APZ42_028035 Lethal giant larvae protein in Daphnia magna

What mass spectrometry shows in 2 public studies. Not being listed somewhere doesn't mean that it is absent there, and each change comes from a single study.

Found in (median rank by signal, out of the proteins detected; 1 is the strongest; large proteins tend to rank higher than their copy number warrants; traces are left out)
• whole organism: no. 930 of 2300 (1 study)
• whole body: no. 1600 of 4400 (1 study)
• gut: no. 2200 of 5000 (1 study)